# Equus caballus BCL2 associated X, apoptosis regulator (BAX)

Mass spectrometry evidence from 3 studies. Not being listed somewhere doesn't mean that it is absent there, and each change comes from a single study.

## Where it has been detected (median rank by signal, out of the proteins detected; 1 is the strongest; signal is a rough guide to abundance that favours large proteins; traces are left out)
endometrium	#640 of 2000 (1 study)
myofibroblasts	#910 of 3200 (1 study)
deep digital flexor tendon	#2500 of 3900 (1 study)
superficial digital flexor tendon	#2700 of 4600 (1 study)
common digital extensor tendon	#2500 of 3800 (1 study)